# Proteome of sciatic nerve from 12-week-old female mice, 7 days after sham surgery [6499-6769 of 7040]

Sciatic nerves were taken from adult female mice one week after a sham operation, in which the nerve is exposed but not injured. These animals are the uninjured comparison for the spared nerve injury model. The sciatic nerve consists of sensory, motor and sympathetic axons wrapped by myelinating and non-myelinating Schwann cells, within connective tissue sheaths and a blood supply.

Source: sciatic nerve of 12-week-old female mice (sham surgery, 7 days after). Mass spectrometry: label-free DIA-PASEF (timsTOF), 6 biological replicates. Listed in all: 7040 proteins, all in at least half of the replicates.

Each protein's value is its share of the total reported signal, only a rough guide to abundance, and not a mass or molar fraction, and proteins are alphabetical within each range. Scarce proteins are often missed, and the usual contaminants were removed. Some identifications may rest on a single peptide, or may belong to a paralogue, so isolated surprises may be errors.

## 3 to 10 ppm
gene name,protein id,protein name
Aatf,Q9JKX4,Protein AATF
Abitram,Q80ZQ9,Protein Abitram
Acacb,E9Q4Z2,Acetyl-CoA carboxylase 2
Acsm3,Q3UNX5,"Acyl-coenzyme A synthetase ACSM3, mitochondrial"
Actr8,Q8R2S9,Actin-related protein 8
Acvr1,P37172,Activin receptor type-1
Adarb1,Q91ZS8,Double-stranded RNA-specific editase 1
Agmo,Q8BS35,Alkylglycerol monooxygenase
Agtrap,Q9WVK0,Type-1 angiotensin II receptor-associated protein
Alg13,Q9D8C3,UDP-N-acetylglucosamine transferase subunit ALG13
Alg3,Q8K2A8,"Dol-P-Man:Man(5)GlcNAc(2)-PP-Dol alpha-1,3-mannosyltransferase"
Alg8,Q6P8H8,"Dolichyl pyrophosphate Glc1Man9GlcNAc2 alpha-1,3-glucosyltransferase"
Amfr,Q9R049,E3 ubiquitin-protein ligase AMFR
Amn1,B8JKV0,Protein AMN1 homolog
Angel2,Q8K1C0,Protein angel homolog 2
Anln,Q8K298,Anillin
Apbb2,Q9DBR4,Amyloid beta precursor protein binding family B member 2
Arhgap32,Q811P8,Rho GTPase-activating protein 32
Arid4a,F8VPQ2,AT-rich interactive domain-containing protein 4A
Arsg,Q3TYD4,Arylsulfatase G
Atg101,Q9D8Z6,Autophagy-related protein 101
Atg13,Q91YI1,Autophagy-related protein 13
Atpaf2,Q91YY4,ATP synthase mitochondrial F1 complex assembly factor 2
Atxn1,P54254,Ataxin-1
B3galt6,Q91Z92,"Beta-1,3-galactosyltransferase 6"
Bace1,P56818,Beta-secretase 1
Baiap2l1,Q9DBJ3,BAR/IMD domain-containing adapter protein 2-like 1
Bmper,Q8CJ69,BMP-binding endothelial regulator protein
Bnc2,Q8BMQ3,Zinc finger protein basonuclin-2
Brk1,Q91VR8,Protein BRICK1
Brpf1,B2RRD7,Peregrin
Bst1,Q64277,ADP-ribosyl cyclase/cyclic ADP-ribose hydrolase 2
Btbd1,P58544,BTB/POZ domain-containing protein 1
Btrc/Fbxw11,Q3ULA2,F-box/WD repeat-containing protein 1A
Cactin,Q9CS00,Splicing factor Cactin
Card9,A2AIV8,Caspase recruitment domain-containing protein 9
Ccdc186,Q8C9S4,Coiled-coil domain-containing protein 186
Ccnt1,Q9QWV9,Cyclin-T1
Champ1,Q8K327,Chromosome alignment-maintaining phosphoprotein 1
Chchd1,Q9CQA6,Small ribosomal subunit protein mS37
Chml,Q9QZD5,Rab proteins geranylgeranyltransferase component A 2
Chrac1,Q9JKP8,Chromatin accessibility complex protein 1
Chst12,Q99LL3,Carbohydrate sulfotransferase 12
Ciao3,Q7TMW6,Cytosolic iron-sulfur assembly component 3
Cib1,Q9Z0F4,Calcium and integrin-binding protein 1
Cibar1,Q8BP22,CBY1-interacting BAR domain-containing protein 1
Ckmt2,Q6P8J7,"Creatine kinase S-type, mitochondrial"
Clcn7,O70496,H(+)/Cl(-) exchange transporter 7
Cldn11,Q60771,Claudin-11
Cnnm2,Q3TWN3,Metal transporter CNNM2
Cnot4,Q8BT14,CCR4-NOT transcription complex subunit 4
Coa3,Q9D2R6,"Cytochrome c oxidase assembly factor 3 homolog, mitochondrial"
Coq8b,Q566J8,"Atypical kinase COQ8B, mitochondrial"
Cox16,Q9CR63,"Cytochrome c oxidase assembly protein COX16 homolog, mitochondrial"
Cttnbp2,B9EJA2,Cortactin-binding protein 2
Cyp7b1,Q60991,Cytochrome P450 7B1
D6Wsu163e,D6Wsu163e,"DNA segment, Chr 6, Wayne State University 163, expressed"
Dapk1,Q80YE7,Death-associated protein kinase 1
Dapk2/Dapk3,Q8VDF3,Death-associated protein kinase 2
Dbh,Q64237,Dopamine beta-hydroxylase
Ddx20,Q9JJY4,Probable ATP-dependent RNA helicase DDX20
Dennd2a,Q8C4S8,DENN domain-containing protein 2A
Dennd5b,A2RSQ0,DENN domain-containing protein 5B
Dgke,Q9R1C6,Diacylglycerol kinase epsilon
Dgkg,Q91WG7,Diacylglycerol kinase gamma
Dhx57,Q6P5D3,Putative ATP-dependent RNA helicase DHX57
Dlc1,Q9R0Z9,Rho GTPase-activating protein 7
Dlk1,Q09163,Protein delta homolog 1
Dnmbp,Q6TXD4,Dynamin-binding protein
Dock4,P59764,Dedicator of cytokinesis protein 4
Dolk,Q8R2Y3,Dolichol kinase
Duoxa1/Duoxa2,Q8VE49,Dual oxidase maturation factor 1
Ebf2,O08792,Transcription factor COE2
Eeig1,Q78T81,Early estrogen-induced gene 1 protein
Efcab14,Q8BGQ6,EF-hand calcium-binding domain-containing protein 14
Egfl7,Q9QXT5,Epidermal growth factor-like protein 7
Eif2ak4,Q9QZ05,eIF-2-alpha kinase GCN2
Elf1,Q60775,ETS-related transcription factor Elf-1
Enpp2,Q9R1E6,Autotaxin
Ercc1,P07903,DNA excision repair protein ERCC-1
Ercc4,Q9QZD4,DNA repair endonuclease XPF
Fbxl8,Q8CIG9,F-box/LRR-repeat protein 8
Fchsd1,Q6PFY1,F-BAR and double SH3 domains protein 1
Frmd3,Q8BHD4,FERM domain-containing protein 3
Frs2,Q8C180,Fibroblast growth factor receptor substrate 2
GaskbB,GaskbB,
Gatb,Q99JT1,"Glutamyl-tRNA(Gln) amidotransferase subunit B, mitochondrial"
Gcc1,Q9D4H2,GRIP and coiled-coil domain-containing protein 1
Gdap2,Q9DBL2,Ganglioside-induced differentiation-associated protein 2
Gkap1,Q9JMB0,G kinase-anchoring protein 1
Gnl3l,Q6PGG6,Guanine nucleotide-binding protein-like 3-like protein
Gpn3,Q9D3W4,GPN-loop GTPase 3
Grcc10,O35127,Protein C10
Gtf2e2,Q9D902,General transcription factor IIE subunit 2
H2ac21/H2ax,Q64522,Histone H2A type 2-B
Haus7,Q8BKT8,HAUS augmin-like complex subunit 7
Hhatl,Q9D1G3,Protein-cysteine N-palmitoyltransferase HHAT-like protein
Hltf,Q6PCN7,Helicase-like transcription factor
Hps6,Q8BLY7,BLOC-2 complex member HPS6
Ifi30,Q9ESY9,Gamma-interferon-inducible lysosomal thiol reductase
Ift74,Q8BKE9,Intraflagellar transport protein 74 homolog
Il1rn,P25085,Interleukin-1 receptor antagonist protein
Ints11,Q9CWS4,Integrator complex subunit 11
Ints5,Q8CHT3,Integrator complex subunit 5
Iqsec2,Q5DU25,IQ motif and SEC7 domain-containing protein 2
Irak1,Q62406,Interleukin-1 receptor-associated kinase 1
Irs1,P35569,Insulin receptor substrate 1
Irs2,P81122,Insulin receptor substrate 2
Itprip,Q3TNL8,"Inositol 1,4,5-trisphosphate receptor-interacting protein"
Jun,P05627,Transcription factor Jun
Kdm3a/Kdm3b,Q6PCM1,Lysine-specific demethylase 3A
Kdm5c,P41230,Lysine-specific demethylase 5C
Lad1,P57016,Ladinin-1
Lamc3,Q9R0B6,Laminin subunit gamma-3
Lepr,P48356,Leptin receptor
Lias,Q99M04,"Lipoyl synthase, mitochondrial"
Lmbrd1,Q8K0B2,Lysosomal cobalamin transport escort protein LMBD1
Lpcat4,Q6NVG1,Lysophospholipid acyltransferase LPCAT4
Lrch2,Q3UMG5,Leucine-rich repeat and calponin homology domain-containing protein 2
Lrp6,O88572,Low-density lipoprotein receptor-related protein 6
Lrrc14,Q8VC16,Leucine-rich repeat-containing protein 14
Lrrn4cl,Q3TYX2,LRRN4 C-terminal-like protein
Ltv1,Q6NSQ7,Protein LTV1 homolog
Lurap1,Q9D6I9,Leucine rich adaptor protein 1
Ly9,Q01965,T-lymphocyte surface antigen Ly-9
Lyst,P97412,Lysosomal-trafficking regulator
Maea,Q4VC33,E3 ubiquitin-protein transferase MAEA
Maf,P54843,Transcription factor Maf
Map3k2/Map3k3,Q61083,Mitogen-activated protein kinase kinase kinase 2
Mars2,Q499X9,"Methionine--tRNA ligase, mitochondrial"
Maz,P56671,Myc-associated zinc finger protein
Mcm3ap,Q9WUU9,Germinal-center associated nuclear protein
Med18,Q9CZ82,Mediator of RNA polymerase II transcription subunit 18
Med20,Q9R0X0,Mediator of RNA polymerase II transcription subunit 20
Megf9,Q8BH27,Multiple epidermal growth factor-like domains protein 9
Metap1d,Q9CPW9,"Methionine aminopeptidase 1D, mitochondrial"
Mettl21A,Q9CQL0,Protein N-lysine methyltransferase METTL21A
Mfsd11,Q8BJ51,UNC93-like protein MFSD11
Micall1,Q8BGT6,MICAL-like protein 1
Minpp1,Q9Z2L6,Multiple inositol polyphosphate phosphatase 1
Mmgt1,Q8K273,ER membrane protein complex subunit 5
Mmp9,P41245,Matrix metalloproteinase-9
Mnat1,P51949,CDK-activating kinase assembly factor MAT1
Mospd1,Q8VEL0,Motile sperm domain-containing protein 1
Mphosph10,Q810V0,U3 small nucleolar ribonucleoprotein protein MPP10
Mrgbp,Q9DAT2,MRG/MORF4L-binding protein
Mrpl27,Q99N92,Large ribosomal subunit protein bL27m
Mrpl34,Q99N91,Large ribosomal subunit protein bL34m
Mrps17,Q9CQE3,Small ribosomal subunit protein uS17m
Mterf2,Q8BKY8,"Transcription termination factor 2, mitochondrial"
Ncor1,Q60974,Nuclear receptor corepressor 1
Nfatc4,Q8K120,"Nuclear factor of activated T-cells, cytoplasmic 4"
Nlgn1/Nlgn2,Q99K10,Neuroligin-1
Nmnat3,Q99JR6,Nicotinamide/nicotinic acid mononucleotide adenylyltransferase 3
Nol8,Q3UHX0,Nucleolar protein 8
Nop14,Q8R3N1,Nucleolar protein 14
Nsd3,Q6P2L6,Histone-lysine N-methyltransferase NSD3
Orai1,Q8BWG9,Calcium release-activated calcium channel protein 1
Oxnad1,Q8VE38,Oxidoreductase NAD-binding domain-containing protein 1
Pam16,Q9CQV1,Mitochondrial import inner membrane translocase subunit TIM16
Pbx1,P41778,Pre-B-cell leukemia transcription factor 1
Pdf,S4R2K0,"Peptide deformylase, mitochondrial"
Pex6,Q99LC9,Peroxisomal ATPase PEX6
Phc2/Phc3,Q9QWH1,Polyhomeotic-like protein 2
Phf6,Q9D4J7,PHD finger protein 6
Phf8,Q80TJ7,Histone lysine demethylase PHF8
Pick1,Q62083,PRKCA-binding protein
Pik3ip1,Q7TMJ8,Phosphoinositide-3-kinase-interacting protein 1
Pla2r1,Q62028,Secretory phospholipase A2 receptor
Plaur,P35456,Urokinase plasminogen activator surface receptor
Plcl2,Q8K394,Inactive phospholipase C-like protein 2
Plekhg2,Q6KAU7,Pleckstrin homology domain-containing family G member 2
Plekho1,Q9JIY0,Pleckstrin homology domain-containing family O member 1
Plxnc1,Q9QZC2,Plexin-C1
Pold2,O35654,DNA polymerase delta subunit 2
Pold3,Q9EQ28,DNA polymerase delta subunit 3
Polr2m,Q6P6I6,DNA-directed RNA polymerase II subunit GRINL1A
Pop4,Q9CR08,Ribonuclease P protein subunit p29
Ppp1r1b,Q60829,Protein phosphatase 1 regulatory subunit 1B
Prg4,Q9JM99,Proteoglycan 4
Prkrip1,Q9CWV6,PRKR-interacting protein 1
Ptprn,Q60673,Receptor-type tyrosine-protein phosphatase-like N
Ptpro,E9Q612,Receptor-type tyrosine-protein phosphatase O
Qrsl1,Q9CZN8,"Glutamyl-tRNA(Gln) amidotransferase subunit A, mitochondrial"
Rarres2,Q9DD06,Retinoic acid receptor responder protein 2
Rasgrf2,P70392,Ras-specific guanine nucleotide-releasing factor 2
Rasgrp2,Q9QUG9,RAS guanyl-releasing protein 2
Rassf8,Q8CJ96,Ras association domain-containing protein 8
Rbfox2,Q8BP71,RNA binding protein fox-1 homolog 2
Rbl2,Q64700,Retinoblastoma-like protein 2
Rbm12b1/Rbm12b2,Q80YR9,RNA-binding protein 12B-A
Rbm19,Q8R3C6,Probable RNA-binding protein 19
Retnlg,Q8K426,Resistin-like gamma
Rflnb,Q5SVD0,Refilin-B
Rhod,P97348,Rho-related GTP-binding protein RhoD
Ripor2,Q80U16,Rho family-interacting cell polarization regulator 2
Rlim,Q9WTV7,E3 ubiquitin-protein ligase RLIM
Runx1,Q03347,Runt-related transcription factor 1
Sanbr,Q68FF0,SANT and BTB domain regulator of class switch recombination
Sap30bp,Q02614,SAP30-binding protein
Sbno1,Q689Z5,Protein strawberry notch homolog 1
Scn10a/Scn5a/Scn9a,Q6QIY3,Sodium channel protein type 10 subunit alpha
Sdk2,Q6V4S5,Protein sidekick-2
Setd1a,E9PYH6,Histone-lysine N-methyltransferase SETD1A
Sgsm1,Q8BPQ7,Small G protein signaling modulator 1
Shroom3,Q9QXN0,Protein Shroom3
Slc25a40,Q8BGP6,Mitochondrial glutathione transporter SLC25A40
Slc2a6,Q3UDF0,"Solute carrier family 2, facilitated glucose transporter member 6"
Slc35a2,Q9R0M8,UDP-galactose translocator
Slc35b4,Q8CIA5,Nucleotide sugar transporter SLC35B4
Slc37a2,Q9WU81,Glucose-6-phosphate exchanger SLC37A2
Slc38a2,Q8CFE6,Sodium-coupled neutral amino acid symporter 2
Slc38a9,Q8BGD6,Neutral amino acid transporter 9
Slc4a3,P16283,Anion exchange protein 3
Slc6a1,P31648,Sodium- and chloride-dependent GABA transporter 1
Slc7a8,Q9QXW9,Large neutral amino acids transporter small subunit 2
Slfn1,Q9Z0I7,Schlafen family member 1
Slu7,Q8BHJ9,Pre-mRNA-splicing factor SLU7
Slx9,P58468,Ribosome biogenesis protein SLX9 homolog
Smug1,Q6P5C5,Single-strand selective monofunctional uracil DNA glycosylase
Snx10,Q9CWT3,Sorting nexin-10
Spp2,Q8K1I3,Secreted phosphoprotein 24
Spsb2,O88838,SPRY domain-containing SOCS box protein 2
Sqle,P52019,Squalene monooxygenase
Ssh3,Q8K330,Protein phosphatase Slingshot homolog 3
Stambpl1,Q76N33,AMSH-like protease
Stx3,Q64704,Syntaxin-3
Suds3,Q8BR65,Sin3 histone deacetylase corepressor complex component SDS3
Sv2b,Q8BG39,Synaptic vesicle glycoprotein 2B
Tac1,P41539,Protachykinin-1
Taf12,Q8VE65,Transcription initiation factor TFIID subunit 12
Tarbp2,P97473,RISC-loading complex subunit TARBP2
Tasor,Q69ZR9,Protein TASOR
Tbc1d1,Q60949,TBC1 domain family member 1
Tcp11l2,Q8K1H7,T-complex protein 11-like protein 2
Tdp2,Q9JJX7,Tyrosyl-DNA phosphodiesterase 2
Tek,Q02858,Angiopoietin-1 receptor
Tesk1,O70146,Dual specificity testis-specific protein kinase 1
Tfb1m,Q8JZM0,"Dimethyladenosine transferase 1, mitochondrial"
Tlr2,Q9QUN7,Toll-like receptor 2
Tmem176b,Q9R1Q6,Transmembrane protein 176B
Tmem41a,Q9D8U2,Transmembrane protein 41A
Tmem53,Q9D0Z3,Transmembrane protein 53
Tpgs2,Q66JT5,Tubulin polyglutamylase complex subunit 2
Tprkb,Q8QZZ7,EKC/KEOPS complex subunit Tprkb
Trak1,Q6PD31,Trafficking kinesin-binding protein 1
Trim26,Q99PN3,Tripartite motif-containing protein 26
Trim33,Q99PP7,E3 ubiquitin-protein ligase TRIM33
Trmt61a,Q80XC2,tRNA (adenine(58)-N(1))-methyltransferase catalytic subunit TRMT61A
Tsen15,Q8R3W5,tRNA-splicing endonuclease subunit Sen15
Tsen34,Q8BMZ5,tRNA-splicing endonuclease subunit Sen34
Ttc26,Ttc26,
Ttf2,Q5NC05,Transcription termination factor 2
Tyms,P07607,Thymidylate synthase
Ube2b,P63147,Ubiquitin-conjugating enzyme E2 B
Usp30,Q3UN04,Ubiquitin carboxyl-terminal hydrolase 30
Utp23,Q9CX11,rRNA-processing protein UTP23 homolog
Utp6,Q8VCY6,U3 small nucleolar RNA-associated protein 6 homolog
Virma,A2AIV2,Protein virilizer homolog
Wac,Q924H7,WW domain-containing adapter protein with coiled-coil
Wbp4,Q61048,WW domain-binding protein 4
Wdr35,Q8BND3,WD repeat-containing protein 35
Yipf6,Q8BR70,Protein YIPF6
Zdhhc13,Q9CWU2,Palmitoyltransferase ZDHHC13
Zeb1,Q64318,Zinc finger E-box-binding homeobox 1
Zfyve16,Q80U44,Zinc finger FYVE domain-containing protein 16
Znf148,Q61624,Zinc finger protein 148
Znf185,Q62394,Zinc finger protein 185
Znf330,Q922H9,Zinc finger protein 330
Znf593,Q9DB42,Zinc finger protein 593
Znf622,Q91VY9,Cytoplasmic 60S subunit biogenesis factor ZNF622